# Pyruvate dehydrogenase E1 component subunit beta (PDHB), Macaca mulatta

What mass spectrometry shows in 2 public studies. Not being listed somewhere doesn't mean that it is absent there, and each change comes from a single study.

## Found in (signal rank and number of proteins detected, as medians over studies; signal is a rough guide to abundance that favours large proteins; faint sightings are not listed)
- dorsolateral prefrontal cortex  rank 190 of 1100 (1 study)
- femoral artery  rank 460 of 3500 (1 study)
- fallopian tube  rank 620 of 6400 (1 study)
- entorhinal cortex  rank 280 of 1300 (1 study)
- primary visual cortex  rank 280 of 1200 (1 study)